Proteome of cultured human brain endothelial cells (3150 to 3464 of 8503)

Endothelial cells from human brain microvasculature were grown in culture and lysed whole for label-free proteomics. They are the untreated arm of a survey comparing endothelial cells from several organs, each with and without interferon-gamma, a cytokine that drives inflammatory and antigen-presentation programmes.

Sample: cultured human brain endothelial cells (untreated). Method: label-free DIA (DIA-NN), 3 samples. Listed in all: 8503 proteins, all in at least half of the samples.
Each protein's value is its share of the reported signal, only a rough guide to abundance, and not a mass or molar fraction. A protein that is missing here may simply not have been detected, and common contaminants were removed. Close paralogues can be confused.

rank	gene name	abundance (ppm)	seen in
3150	STRIP1	29	3/3
3151	MIDEAS	29	3/3
3152	NUDCD3	29	3/3
3153	FUNDC2	29	3/3
3154	IDH3B	29	3/3
3155	EML3	29	3/3
3156	NDUFAF4	29	3/3
3157	SLC2A3	29	3/3
3158	CDH2	29	3/3
3159	NIFK	29	3/3
3160	NOP53	29	3/3
3161	HARS2	29	3/3
3162	AARSD1	29	3/3
3163	TM9SF1	29	3/3
3164	ARFIP1	29	3/3
3165	PPCS	29	3/3
3166	ADO	29	3/3
3167	BAG5	29	3/3
3168	SPHK1	29	3/3
3169	HGH1	29	3/3
3170	BLOC1S2	29	3/3
3171	PTDSS2	29	3/3
3172	MGAT1	29	3/3
3173	NHERF2	29	3/3
3174	RNMT	29	3/3
3175	KEAP1	29	3/3
3176	PPP2CA	29	3/3
3177	MRPS12	29	3/3
3178	MYCBP2	29	3/3
3179	KIAA2013	29	3/3
3180	MRPL44	29	3/3
3181	PLEKHO2	29	3/3
3182	ZC3H14	29	3/3
3183	PNPLA6	29	3/3
3184	QRICH1	29	3/3
3185	WDR75	29	3/3
3186	DNAJC11	29	3/3
3187	PIH1D1	29	3/3
3188	MICAL1	29	3/3
3189	MRPL3	29	3/3
3190	PAF1	29	3/3
3191	MED15	29	3/3
3192	CYP51A1	29	3/3
3193	EXOC6B	29	3/3
3194	CCZ1B/CCZ1	29	3/3
3195	YTHDF3	29	3/3
3196	CSTF2T	29	3/3
3197	PITHD1	28	3/3
3198	FBXO7	28	3/3
3199	DHRS4	28	3/3
3200	DHX8	28	3/3
3201	PDPR	28	3/3
3202	NEK7	28	3/3
3203	MRPS9	28	3/3
3204	MRPS35	28	3/3
3205	MPRIP	28	3/3
3206	EXOC1	28	3/3
3207	SMARCB1	28	3/3
3208	COL8A1	28	3/3
3209	SNX17	28	3/3
3210	RFT1	28	3/3
3211	PDCL3	28	3/3
3212	MRPL27	28	3/3
3213	EGFL7	28	3/3
3214	PDCL	28	3/3
3215	HYPK	28	3/3
3216	STAU2	28	3/3
3217	MAN2A1	28	3/3
3218	PALLD	28	3/3
3219	UBE2D2	28	3/3
3220	ACADSB	28	3/3
3221	COMMD2	28	3/3
3222	WASHC4	28	3/3
3223	AFAP1	28	3/3
3224	PRPSAP2	28	3/3
3225	CDC27	28	3/3
3226	COA6	28	3/3
3227	YIF1B	28	3/3
3228	CCNY	28	3/3
3229	DENND10	28	3/3
3230	PCCB	28	3/3
3231	RRP15	28	3/3
3232	ARHGEF10	28	3/3
3233	EIF4G3	28	3/3
3234	TRIP4	28	3/3
3235	SDHC	28	3/3
3236	SMYD3	28	3/3
3237	TEK	28	3/3
3238	LPXN	28	3/3
3239	INTS10	28	3/3
3240	NELFE	28	3/3
3241	BCAM	28	3/3
3242	TM7SF3	28	3/3
3243	VPS16	28	3/3
3244	STXBP1	28	3/3
3245	GHITM	28	3/3
3246	C8orf82	28	3/3
3247	INTS5	28	3/3
3248	UBTD1	28	3/3
3249	NDUFA11	28	3/3
3250	TAMM41	28	3/3
3251	SLC27A4	28	3/3
3252	PYM1	28	3/3
3253	TOM1	28	3/3
3254	ELMO2	28	3/3
3255	RRP1B	28	3/3
3256	LLPH	28	3/3
3257	MYO9B	28	3/3
3258	CUL5	28	3/3
3259	GRK2	28	3/3
3260	NOL11	28	3/3
3261	RABAC1	28	3/3
3262	MAD2L1	28	3/3
3263	STIM1	28	3/3
3264	RBM15	28	3/3
3265	CSTF1	28	3/3
3266	CNPY3	28	3/3
3267	NOTCH1	28	3/3
3268	MPZL1	28	3/3
3269	CARD19	28	3/3
3270	BRCC3	27	3/3
3271	COX7A2L	27	3/3
3272	BABAM1	27	3/3
3273	DLG1	27	3/3
3274	URB1	27	3/3
3275	ALDOC	27	3/3
3276	ZPR1	27	3/3
3277	PLXNA2	27	3/3
3278	SLAIN2	27	3/3
3279	MKRN2	27	3/3
3280	MRPL18	27	3/3
3281	NOC3L	27	3/3
3282	IDH3G	27	3/3
3283	ADNP	27	3/3
3284	TRIM21	27	3/3
3285	TSC22D4	27	3/3
3286	RAPH1	27	3/3
3287	ENDOG	27	3/3
3288	PPL	27	3/3
3289	UBE2O	27	3/3
3290	DCAF13	27	3/3
3291	NQO2	27	3/3
3292	EIF1AY/EIF1AX	27	3/3
3293	SLC12A9	27	3/3
3294	LIN7C	27	3/3
3295	VAMP8	27	3/3
3296	PDS5B	27	3/3
3297	AKAP9	27	3/3
3298	PACS1	27	3/3
3299	SLC25A12	27	3/3
3300	SLC25A4	27	3/3
3301	IFIT3	27	2/3
3302	LSG1	27	3/3
3303	HMGCS1	27	3/3
3304	EXOSC7	27	3/3
3305	GNL3L	27	3/3
3306	DCAF7	27	3/3
3307	FTL	27	3/3
3308	DDX50	27	3/3
3309	SOAT1	27	3/3
3310	KIF3B	27	3/3
3311	CNOT9	27	3/3
3312	IRF3	27	3/3
3313	RBM5	27	3/3
3314	MROH1	27	3/3
3315	TFB1M	27	3/3
3316	APOO	27	3/3
3317	DPM3	27	3/3
3318	DCUN1D5	27	3/3
3319	NUDT3	27	3/3
3320	COASY	27	3/3
3321	FRMD8	27	3/3
3322	NDUFA3	27	3/3
3323	PRP4K	27	3/3
3324	FXR2	27	3/3
3325	TOM1L2	27	3/3
3326	SUPV3L1	27	3/3
3327	PARN	27	3/3
3328	SLTM	27	3/3
3329	RNGTT	27	3/3
3330	SLFN11	27	3/3
3331	DCAF8	27	3/3
3332	SPAG7	27	3/3
3333	PPAT	27	3/3
3334	ACOX1	27	3/3
3335	TIMM10	27	3/3
3336	ISG15	27	3/3
3337	NMT2	27	3/3
3338	WDR33	27	3/3
3339	ARMC10	27	3/3
3340	STEAP3	27	3/3
3341	PNKP	27	3/3
3342	FUCA1	27	3/3
3343	HS2ST1	27	3/3
3344	SULT1A3/SULT1A4	27	3/3
3345	MMGT1	27	3/3
3346	GBP2	27	3/3
3347	SRC	27	3/3
3348	EPN2	27	3/3
3349	MEPCE	27	3/3
3350	SPTBN2	27	3/3
3351	RBP1	27	3/3
3352	MLKL	26	3/3
3353	MCU	26	3/3
3354	LRRC20	26	3/3
3355	TOR4A	26	3/3
3356	NADSYN1	26	3/3
3357	AHCYL2	26	3/3
3358	BET1L	26	3/3
3359	NUP37	26	3/3
3360	ATAD1	26	3/3
3361	RB1	26	3/3
3362	MAPK9	26	3/3
3363	TCF12	26	3/3
3364	IAH1	26	3/3
3365	RRAGA	26	3/3
3366	SH3D19	26	3/3
3367	TSPAN14	26	3/3
3368	EXOC6	26	3/3
3369	BLOC1S3	26	3/3
3370	AVEN	26	3/3
3371	PRPS1	26	3/3
3372	SCARF1	26	3/3
3373	ZC3HC1	26	3/3
3374	MRPS30	26	3/3
3375	RABL3	26	3/3
3376	RAB4A	26	3/3
3377	CD46	26	3/3
3378	ANKRD17	26	3/3
3379	PALM	26	3/3
3380	TCEAL4	26	3/3
3381	ERC1	26	3/3
3382	NDUFB5	26	3/3
3383	PAM16	26	3/3
3384	CASP4	26	3/3
3385	PLAT	26	3/3
3386	HMGCL	26	3/3
3387	SARS2	26	3/3
3388	FYTTD1	26	3/3
3389	NFIC	26	3/3
3390	HDHD2	26	3/3
3391	MGARP	26	3/3
3392	L3HYPDH	26	3/3
3393	HSDL1	26	3/3
3394	TIMM22	26	3/3
3395	FLAD1	26	3/3
3396	CDK5	26	3/3
3397	HTRA3	26	3/3
3398	RNASEH2C	26	3/3
3399	JAG2	26	3/3
3400	CHMP2B	26	3/3
3401	SPG21	26	3/3
3402	SCO1	26	3/3
3403	PTPRE	26	3/3
3404	UBL4A	26	3/3
3405	WIPF1	26	3/3
3406	SNX4	26	3/3
3407	RFC4	26	3/3
3408	NPM3	26	3/3
3409	DBT	26	3/3
3410	SASH1	26	3/3
3411	LMF2	26	3/3
3412	HIP1	26	3/3
3413	DLGAP5	26	3/3
3414	HSPA12B	26	3/3
3415	NELFB	26	3/3
3416	RBM26	26	3/3
3417	LSS	26	3/3
3418	C4A	26	3/3
3419	PTGFRN	26	3/3
3420	EMC2	26	3/3
3421	NEDD4L	26	3/3
3422	LRRC8C	26	3/3
3423	MPC2	26	3/3
3424	ZNF512	26	3/3
3425	BAZ1A	26	3/3
3426	TRIM33	26	3/3
3427	AQR	26	3/3
3428	CRYGC	26	2/3
3429	SREK1	26	3/3
3430	LAMA5	26	3/3
3431	COMMD7	26	3/3
3432	ZMIZ2/ZMIZ1	26	3/3
3433	PLRG1	26	3/3
3434	FMNL2	26	3/3
3435	SLC33A1	26	3/3
3436	OSBPL3	26	3/3
3437	IMP3	26	3/3
3438	SLC30A1	26	3/3
3439	UBE2Q1	26	3/3
3440	NFKBIB	26	3/3
3441	SUPT6H	25	3/3
3442	NUDT14	25	3/3
3443	AP1S2	25	3/3
3444	DHPS	25	3/3
3445	LRRFIP2	25	3/3
3446	MYD88	25	3/3
3447	ARSB	25	3/3
3448	BCL2L1	25	3/3
3449	PAAF1	25	3/3
3450	TMBIM1	25	3/3
3451	ADISSP	25	3/3
3452	STK26	25	3/3
3453	PPT2	25	3/3
3454	TOR1A	25	3/3
3455	PCYT2	25	3/3
3456	TAF2	25	3/3
3457	RPS6KB1	25	3/3
3458	NR2F2	25	3/3
3459	NOP14	25	3/3
3460	COG7	25	3/3
3461	HLA-DPB1	25	3/3
3462	COMMD3	25	3/3
3463	RRP8	25	3/3
3464	RRM2	25	3/3